**OTOF – Otoferlin in Homo sapiens**

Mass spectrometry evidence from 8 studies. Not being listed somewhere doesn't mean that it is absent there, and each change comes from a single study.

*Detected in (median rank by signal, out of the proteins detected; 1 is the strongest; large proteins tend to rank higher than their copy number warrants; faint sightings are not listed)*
• decidua | no. 420 of 1900 (1 study)
• nasal secretions | no. 380 of 1400 (1 study)
• chorionic villi | no. 560 of 1500 (1 study)
• colorectal tumor | no. 2200 of 4000 (1 study)
• keratinocytes | no. 2200 of 3300 (1 study)
• temporal artery | no. 2900 of 4200 (1 study)

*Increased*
• osteogenic induction for 14 days vs growth medium (day 0), mock control cells [human ASC/TERT1 adipose-derived mesenchymal stem cells carrying an empty vector]: 1.7× (n=3)
• CKD stage 5 vs healthy controls [urine of adult people]: 17× (n=6)